Protein content of untreated Chinese hamster V79 lung fibroblasts [1-275 of 2203]

V79 is a Chinese hamster (Cricetulus griseus) lung fibroblast cell line widely used in mutagenicity and genotoxicity testing, for example with the HPRT assay. These cells were grown in standard serum-containing medium without any treatment. They served as the untreated reference in a study of how e-cigarette liquids, with and without nicotine, and nicotine alone affect the fibroblast proteome.

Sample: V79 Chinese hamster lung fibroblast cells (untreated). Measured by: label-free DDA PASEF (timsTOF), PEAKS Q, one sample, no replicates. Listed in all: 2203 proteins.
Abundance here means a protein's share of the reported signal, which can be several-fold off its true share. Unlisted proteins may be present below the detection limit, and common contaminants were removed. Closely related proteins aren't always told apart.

gene,accession,name,share (%)
CgPICR_005384,G3HHR3,Vimentin,6.4
EEF1A1,P62629,Elongation factor 1-alpha 1,5
CgPICR_013023,A0A3L7HHJ0,EEF2,2.7
HSPA8,P19378,Heat shock cognate 71 kDa protein,2.3
HSPA5,G3I8R9,Endoplasmic reticulum chaperone BiP,1.8
CgPICR_002492,A0A3L7IHW1,ATP synthase subunit beta,1.5
I79_008088,G3HC84,Heat shock protein HSP 90-beta,1.3
CgPICR_017699,A0A061IB69,Fructose-bisphosphate aldolase,1.2
I79_018355,G3I4H6,Fructose-bisphosphate aldolase,1.2
CgPICR_019896,A0A3L7HL04,,1.2
HSPD1,P18687,"60 kDa heat shock protein, mitochondrial",1.2
H671_2g6481,A0A061IE32,60 kDa chaperonin,1.2
I79_011398,G3HL13,60 kDa chaperonin,1.2
CgPICR_017589,A0A061ICE4,ATP synthase subunit alpha,1.2
CgPICR_018150,A0A3L7INC2,,0.98
PGK1,P50310,Phosphoglycerate kinase 1,0.94
Rpsa,P38982,Small ribosomal subunit protein uS2,0.92
CgPICR_003620,A0A3L7GNI5,Profilin,0.81
CgPICR_018409,A0A3L7HAT5,Triosephosphate isomerase,0.71
I79_020676,G3IAQ0,2-phospho-D-glycerate hydro-lyase,0.69
CgPICR_015787,A0A3L7HVN5,L-lactate dehydrogenase,0.66
PRDX1,Q9JKY1,Peroxiredoxin-1,0.63
I79_013131,G3HQM6,Endoplasmin,0.62
CgPICR_003523,A0A3L7GM57,,0.62
CgPICR_008688,A0A3L7HXG6,40S ribosomal protein S3,0.58
PPIA,P14851,Peptidyl-prolyl cis-trans isomerase A,0.55
CgPICR_000545,A0A3L7IC01,,0.53
CgPICR_009503,A0A3L7HVZ8,Cofilin non-muscle isoform,0.49
CgPICR_012780,G3GYR9,40S ribosomal protein S8,0.48
RPS3A,G3HKG8,40S ribosomal protein S3a,0.46
CgPICR_006298,A0A3L7GV09,,0.45
H671_4g11809,A0A061I4E9,60S ribosomal protein L6,0.41
I79_017373,G3I1V4,5-aminoimidazole-4-carboxamide ribonucleotide formyltransferase,0.41
CgPICR_005558,G3I2Y1,Aspartate aminotransferase,0.4
I79_009604,G3HG83,T-complex protein 1 subunit gamma,0.39
CgPICR_021291,A0A3L7H828,T-complex protein 1 subunit eta,0.39
I79_015184,G3HW36,Serine hydroxymethyltransferase,0.39
H671_1g1569,A0A061IR66,Serine hydroxymethyltransferase,0.39
I79_007263,G3HA23,Malate dehydrogenase,0.37
TCP1,P18279,T-complex protein 1 subunit alpha,0.37
CgPICR_021440,A0A061HTF9,40S ribosomal protein S5,0.35
H671_3g10393,G3I5L3,Annexin,0.35
CgPICR_009155,A0A3L7IJ25,,0.34
CgPICR_011940,A0A3L7H9R3,Protein disulfide-isomerase,0.34
Arhgdia,G3GXB0,Rho GDP-dissociation inhibitor 1,0.34
CgPICR_008684,G3IDD4,Collagen-binding protein,0.34
Rpl5,A0A3L7HAC5,Large ribosomal subunit protein uL18,0.33
I79_012334,G3HNJ6,60S ribosomal protein L5,0.33
PCNA,P57761,Proliferating cell nuclear antigen,0.33
RPS4,P47961,Small ribosomal subunit protein eS4,0.32
CgPICR_003865,A0A3L7GMZ2,Annexin,0.32
Uba1,G3IBG3,Ubiquitin-activating enzyme E1,0.3
CgPICR_006492,A0A3L7HDQ3,40S ribosomal protein S7,0.29
CgPICR_019265,A0A3L7HFQ3,,0.28
I79_017661,G3I2M1,T-complex protein 1 subunit zeta,0.27
CgPICR_020604,G3HCX8,Calreticulin,0.26
Lrrc59,A0A3L7HDV9,Leucine-rich repeat-containing protein 59,0.26
CgPICR_010920,A0A3L7HUB5,40S ribosomal protein S13,0.26
CgPICR_020481,A0A3L7IKU4,40S ribosomal protein S18,0.25
CgPICR_009572,A0A3L7HW83,GST class-pi,0.24
I79_022682,G3IG05,Annexin,0.24
I79_003209,G3GZE6,Actin-like protein 3,0.24
CgPICR_005330,A0A3L7I234,Rab GDP dissociation inhibitor,0.24
H671_5g14786,A0A061HZ51,C-1-tetrahydrofolate synthase cytoplasmic,0.23
CgPICR_001216,G3HAN8,Adenosylhomocysteinase,0.23
CgPICR_000543,A0A3L7IBX9,PSMD1,0.23
CgPICR_003162,A0A3L7I3E8,Vesicle-fusing ATPase,0.23
I79_010729,G3HJ89,Clathrin heavy chain,0.23
H671_7g18204,A0A061I1I7,Clathrin heavy chain 1-like protein,0.23
CgPICR_021097,A0A3L7H764,40S ribosomal protein S9,0.23
I79_000589,G3GSH5,RNA helicase,0.22
CgPICR_015435,A0A3L7HCF2,60S ribosomal protein L12,0.22
H671_2g5984,A0A061IFF1,Helix-destabilizing protein,0.22
TFRC,Q07891,Transferrin receptor protein 1,0.22
CgPICR_005226,A0A3L7HVV8,Annexin,0.22
CgPICR_005246,G3H533,Peptidyl-prolyl cis-trans isomerase,0.22
Rps10,A0A3L7IM84,Small ribosomal subunit protein eS10,0.22
I79_014927,G3HVE0,Ornithine--oxo-acid aminotransferase,0.21
H671_4g13041,A0A098KXC0,Pyruvate kinase,0.21
H671_7g18220,A0A061I3K8,Calnexin,0.21
H671_1g3499,A0A061ILB0,Lamina-associated polypeptide 2 isoforms beta/delta/epsilon/gamma,0.21
I79_008300,G3HCT4,DEAD box protein 5,0.21
I79_006897,G3H935,Tyrosine--tRNA ligase,0.2
H671_2g6374,A0A061IEA0,Elongation factor 1-delta-like isoform 1,0.2
I79_012144,G3HN14,GPI ethanolamine phosphate transferase 3,0.2
CgPICR_010161,A0A3L7HIM4,,0.2
CgPICR_007275,A0A3L7I8J8,60S ribosomal protein L11,0.19
RARS1,P37880,"Arginine--tRNA ligase, cytoplasmic",0.19
I79_020971,G3IBF1,Nucleophosmin,0.19
I79_007504,G3HAP7,Glutathione synthetase,0.19
CgPICR_014528,A0A3L7II24,Sodium/potassium-transporting ATPase subunit alpha,0.19
H671_1g1941,A0A061IKK9,Sodium/potassium-transporting ATPase subunit alpha,0.19
H671_4g12992,A0A061I1P3,40S ribosomal protein S25,0.18
CgPICR_008840,G3H7K5,CCT-epsilon,0.18
CgPICR_013097,A0A3L7HHS4,Polypyrimidine tract-binding protein 1,0.18
CgPICR_003856,A0A3L7GMZ8,G3BP1,0.18
CgPICR_018623,A0A061HTB4,40S ribosomal protein S16-like protein,0.18
Pcbp1,G3HXL1,Poly(rC)-binding protein 1,0.18
I79_016455,G3HZF4,Chloride intracellular channel protein,0.17
CgPICR_003913,A0A3L7GN51,,0.17
H671_4g13231,A0A061I130,Heterogeneous nuclear ribonucleoprotein Q isoform 1,0.17
IMPDH2,P12269,Inosine-5'-monophosphate dehydrogenase 2,0.17
I79_023445,G3IHY5,6-phosphogluconate dehydrogenase decarboxylating,0.17
CgPICR_013628,A0A3L7HNH4,60S ribosomal protein L4,0.17
CgPICR_020519,A0A3L7IKZ0,Ribosomal protein,0.17
CgPICR_004586,A0A3L7HGF6,,0.17
CgPICR_019309,A0A3L7HG41,60S ribosomal protein L13a,0.16
HSPA9,O35501,"Stress-70 protein, mitochondrial",0.16
CgPICR_018872,A0A3L7INF3,RNA helicase,0.16
I79_006060,G3H6U1,RNA helicase,0.16
CgPICR_015826,A0A3L7HUR8,Heme oxygenase,0.16
I79_008638,G3HDQ2,Malate dehydrogenase,0.16
Pa2g4,G3HRK0,Proliferation-associated protein 2G4,0.16
CgPICR_018401,A0A3L7H8G3,Prohibitin,0.16
CgPICR_020717,A0A3L7IM36,40S ribosomal protein S24,0.16
I79_001211,G3GU60,Phosphatidylethanolamine-binding protein 1,0.16
LOC100762856,A0A3L7GLT3,Large ribosomal subunit protein uL23,0.16
CgPICR_002494,A0A3L7IJN8,,0.16
CgPICR_010733,A0A3L7ISI1,Polyadenylate-binding protein,0.15
LGALS1,P48538,Galectin-1,0.15
I79_003116,G3GZ85,Staphylococcal nuclease domain-containing protein,0.15
CgPICR_006465,A0A3L7HBG8,Protein disulfide-isomerase A6,0.15
I79_001578,G3GV47,Leucine-rich PPR motif-containing protein mitochondrial,0.15
CgPICR_018787,A0A3L7HDK9,Prohibitin,0.15
Uap1l1,A0A3L7HDH6,UDP-N-acetylhexosamine pyrophosphorylase-like protein 1,0.15
CgPICR_013957,Q4F888,Tubulin beta chain,0.15
CgPICR_014212,A0A061IHI0,40S ribosomal protein S12,0.15
EIF3L,A0A3L7I3Z6,Eukaryotic translation initiation factor 3 subunit L,0.15
CgPICR_004959,A0A3L7IMC9,CCT-delta,0.15
EIF3A,A0A061IEX0,Eukaryotic translation initiation factor 3 subunit A,0.14
Rpl22,A0A3L7IA10,Large ribosomal subunit protein eL22,0.14
CgPICR_010067,A0A061HVT8,40S ribosomal protein S19,0.14
H671_4g12624,A0A061I3X8,60S ribosomal protein L24-like protein,0.14
CgPICR_014642,A0A3L7HN28,60S ribosomal protein L14,0.14
I79_010385,G3HIC5,RuvB-like helicase,0.14
RPS14,P62265,Small ribosomal subunit protein uS11,0.14
I79_010390,G3HID0,Dolichyl-diphosphooligosaccharide--protein glycosyltransferase subunit 1,0.14
CgPICR_001435,A0A3L7HED7,,0.14
CgPICR_014506,G3HP75,D-3-phosphoglycerate dehydrogenase,0.13
CgPICR_015075,A0A3L7I2K5,Aconitate hydratase mitochondrial,0.13
CgPICR_015041,G3I2I9,60S ribosomal protein L3,0.13
CgPICR_002567,A0A3L7IHS7,,0.13
I79_002670,G3GY17,Cullin-associated NEDD8-dissociated protein 1,0.13
CgPICR_010523,G3HBP8,40S ribosomal protein S2,0.13
I79_012939,G3HQ45,Protein-synthesizing GTPase,0.13
CgPICR_018000,A0A3L7HJ58,Proteasome subunit alpha type,0.13
AARS,G3IG23,Alanine--tRNA ligase,0.13
H671_8g19557,A0A061HWS2,Protein disulfide-isomerase,0.13
HSPH1,Q60446,Heat shock protein 105 kDa,0.12
RPS17,P63274,Small ribosomal subunit protein eS17,0.12
SARS1,P26636,"Serine--tRNA ligase, cytoplasmic",0.12
CgPICR_019663,A0A3L7HSR9,Hsp90 chaperone protein kinase-targeting subunit,0.12
Rab7a,G3HID1,Ras-related protein Rab-7a,0.12
CgPICR_021444,A0A3L7H4V4,,0.12
H671_3g9663,A0A061IC58,Elongation factor 1-gamma,0.12
CgPICR_009379,A0A3L7HXC3,Elongation factor 1-gamma,0.12
I79_017443,G3I220,Cytoskeleton-associated protein 4,0.12
Galk1,A0A3L7HBS5,Galactokinase,0.12
CgPICR_007832,G3GZZ0,Aspartate aminotransferase,0.12
ASNS,P19891,Asparagine synthetase [glutamine-hydrolyzing],0.12
EPRS1,Q7SIA2,Bifunctional glutamate/proline--tRNA ligase,0.12
I79_009067,G3HES3,Chromosome segregation 1-like protein,0.12
Rcc2,A0A3L7I8Y1,Protein RCC2,0.12
I79_005313,G3H4V0,Vigilin,0.11
I79_002192,G3GWR2,Outer mitochondrial membrane protein porin 2,0.11
CgPICR_007108,A0A3L7I839,,0.11
I79_001246,G3GU92,Lupus La protein-like,0.11
CgPICR_004401,A0A3L7ING6,WDR1,0.11
I79_011006,G3HK00,Guanine nucleotide-binding protein subunit beta-2-like 1,0.11
RPL13,Q9Z313,Large ribosomal subunit protein eL13,0.11
Ezr,G3HWC3,Ezrin,0.11
I79_022378,G3IF62,Ras GTPase-activating-like protein IQGAP1,0.11
I79_001156,G3GU10,Formyltetrahydrofolate synthetase,0.11
I79_004411,G3H2J8,Heterogeneous nuclear ribonucleoproteins A2/B1,0.11
I79_016350,G3HZ55,Integrin beta,0.11
EIF3B,A0A3L7HQ14,Eukaryotic translation initiation factor 3 subunit B,0.11
CgPICR_015357,G3HZI1,60S ribosomal protein L35,0.11
CgPICR_008894,A0A3L7I877,Succinate dehydrogenase [ubiquinone] flavoprotein subunit mitochondrial,0.11
I79_020446,G3IA30,60S acidic ribosomal protein P1,0.11
CgPICR_002480,A0A3L7IH66,Citrate synthase,0.11
CgPICR_019310,G3I004,40S ribosomal protein S11,0.11
I79_019739,G3I877,Stress-induced-phosphoprotein 1,0.1
CgPICR_009020,A0A3L7IJ87,Glutathione reductase,0.1
H671_1g2904,A0A098KXB1,Cysteinylglycine-S-conjugate dipeptidase,0.1
CgPICR_018418,G3GUN6,COP9 signalosome complex subunit 7a,0.1
I79_017225,G3I1H0,DNA helicase,0.1
H671_2g6267,A0A061IDI5,Exosome component 10 isoform 1,0.1
CgPICR_010312,A0A3L7HUP5,Heterogeneous nuclear ribonucleoprotein K,0.1
H671_4g11405,A0A061IA65,Acyl-CoA dehydrogenase family member 10,0.1
Aldh2,A0A3L7HPN8,aldehyde dehydrogenase (NAD(+)),0.1
AKR1A1,O70473,Aldo-keto reductase family 1 member A1,0.1
H671_3g9711,A0A061I9K1,ATP-binding cassette sub-family E member 1,0.1
H671_4g11507,A0A061I9W3,Calcium-transporting ATPase,0.099
H671_3g10221,A0A061IAR7,Elongation factor Tu,0.098
CgPICR_010865,G3I3W6,60S ribosomal protein L27a,0.098
EIF3D,A0A061IEG5,Eukaryotic translation initiation factor 3 subunit D,0.097
H671_1g2246,A0A061IQG8,Protein NDRG2,0.097
AKR1B8,O08782,Aldose reductase-related protein 2,0.097
CgPICR_003658,A0A3L7GN28,,0.096
CgPICR_010925,G3IKE2,40S ribosomal protein S15a,0.096
CgPICR_003095,A0A3L7I379,,0.096
CgPICR_020926,A0A3L7H386,RPL10,0.096
CgPICR_013028,A0A3L7HHL6,THOP1,0.095
I79_017563,G3I2D3,40S ribosomal protein S20,0.095
CgPICR_006139,A0A3L7I995,40S ribosomal protein S20,0.095
CgPICR_007864,A0A061IBJ4,Delta-1-pyrroline-5-carboxylate synthase,0.095
I79_012224,G3HN88,Adenylyl cyclase-associated protein,0.092
I79_000830,G3GT56,Trifunctional purine biosynthetic protein adenosine-3,0.092
CgPICR_018745,A0A3L7HBS3,,0.09
CgPICR_013869,A0A3L7II90,26S proteasome AAA-ATPase subunit RPT1,0.09
CgPICR_018852,A0A3L7H449,MSN,0.09
CgPICR_007215,A0A061IEW1,Nuclear distribution protein C homolog,0.089
CgPICR_003338,A0A3L7GM29,Serine/arginine-rich splicing factor 1,0.089
H671_7g18510,A0A061HXP4,Histone acetyltransferase,0.089
I79_016741,G3I064,Neutral alpha-glucosidase AB,0.088
H671_3g9657,A0A061ID46,Neutral alpha-glucosidase AB isoform 1,0.088
CgPICR_016063,A0A3L7IER8,,0.088
EIF3C,A0A061I773,Eukaryotic translation initiation factor 3 subunit C,0.087
CgPICR_005234,A0A3L7HUZ5,40S ribosomal protein S27,0.087
H671_3g10129,A0A061IAX6,Dipeptidyl peptidase 3,0.086
H671_1g3008,A0A061ILB4,S-(hydroxymethyl)glutathione dehydrogenase,0.086
I79_006047,G3H6S8,Inorganic diphosphatase,0.086
H671_3g9744,G3HSF3,Proteasome subunit alpha type,0.085
LOC100760000,G3HGP4,"Acetyl-CoA acetyltransferase, cytosolic",0.084
CgPICR_013839,A0A3L7H919,MICOS complex subunit MIC60,0.083
H671_1g2638,A0A061IJV0,60S ribosomal protein L18a,0.082
CgPICR_002199,A0A3L7HT01,26S proteasome non-ATPase regulatory subunit 2,0.082
H671_4g11664,A0A061IBI6,26S proteasome non-ATPase regulatory subunit 2,0.082
H671_6g15973,A0A061I456,RuvB-like helicase,0.082
Prmt1,G3IHC7,type I protein arginine methyltransferase,0.081
APRT,P47952,Adenine phosphoribosyltransferase,0.081
I79_022246,G3IEU2,Maillard deglycase,0.081
I79_019653,G3I7Z8,Importin-7,0.081
I79_002427,G3GXD7,3-hydroxyacyl-[acyl-carrier-protein] dehydratase,0.08
CgPICR_002902,A0A3L7I5P9,Transcription factor BTF3,0.08
I79_020214,G3I9G7,Proteasome subunit alpha type,0.08
CgPICR_010888,A0A3L7HU72,EIF4G2,0.08
TUBB5,P69893,Tubulin beta-5 chain,0.079
CgPICR_001750,A0A3L7HFA5,,0.078
H671_3g9988,A0A061IB94,DNA helicase,0.078
I79_015854,G3HXU0,Tubulin--tyrosine ligase-like protein 12,0.077
CgPICR_018364,A0A3L7IMN0,HNRNPD,0.077
H671_2g6480,A0A061ID29,10 kDa heat shock protein mitochondrial,0.077
CgPICR_016013,A0A3L7IGX0,,0.076
CgPICR_000845,A0A3L7HJP2,RNA helicase,0.076
I79_007403,G3HAF4,Splicing factor 3B subunit 3,0.076
CgPICR_004737,A0A3L7IF85,,0.076
CgPICR_006087,A0A3L7I948,RPL7,0.075
CgPICR_009404,A0A061I8B2,4F2 cell-surface antigen heavy chain,0.075
Fabp5,A0A3L7I907,Fatty acid-binding protein 5 isoform X2,0.075
CgPICR_003443,A0A3L7GLW5,,0.075
CgPICR_003897,A0A3L7GN31,,0.075
CgPICR_003679,A0A3L7GP57,RNA helicase,0.075
H671_2g5970,A0A061IEH1,Myosin-9,0.074
I79_012527,G3HP24,Isoleucyl-tRNA synthetase,0.074
CgPICR_016177,A0A061IMX3,Inositol-3-phosphate synthase 1,0.073
I79_024146,G3IJV7,Cytosolic acyl coenzyme A thioester hydrolase,0.072
EIF3F,A0A061IBA4,Eukaryotic translation initiation factor 3 subunit F,0.072
CgPICR_006340,A0A3L7HAY8,Annexin,0.072
H671_5g14943,A0A061I019,Proteasome subunit alpha type,0.072
I79_006244,G3H7B3,Galectin,0.071
I79_006476,G3H7Y0,Coatomer subunit alpha,0.071
I79_006453,G3H7V9,DNA replication licensing factor MCM2,0.07
H671_1g1562,A0A061ILQ3,Methionine--tRNA ligase cytoplasmic,0.07
EIF3G,G3H6E1,Eukaryotic translation initiation factor 3 subunit G,0.07
H671_4g11691,A0A061IBF1,ATP synthase subunit O mitochondrial,0.07
Cndp2,G3I692,Cytosolic non-specific dipeptidase,0.07
CgPICR_007293,G3HIM4,Cell division control protein 42 homolog,0.07
CgPICR_016903,A0A3L7HAS9,116 kDa U5 small nuclear ribonucleoprotein component,0.07
I79_024382,G3IKH9,Phosphohydroxythreonine aminotransferase,0.069
CgPICR_003586,A0A3L7GM49,,0.069
CgPICR_007306,G3H9T1,Dolichyl-diphosphooligosaccharide--protein glycosyltransferase 48 kDa subunit,0.069
CgPICR_001306,A0A3L7HFU7,NSFL1 cofactor p47,0.068
EIF3M,A0A3L7HF47,Eukaryotic translation initiation factor 3 subunit M,0.068
CgPICR_010795,A0A3L7I8P3,MTAP,0.068

Vimentin, the intermediate filament protein typical of mesenchymal cells such as fibroblasts, leads the list, followed by translation elongation factors, heat shock chaperones, ATP synthase subunits and glycolytic enzymes. PCNA ranks relatively high, consistent with a rapidly dividing culture. The Chinese hamster reference proteome combines several genome annotations, so some proteins, such as the mitochondrial 60 kDa chaperonin and fructose-bisphosphate aldolase, appear as more than one entry with near-identical values.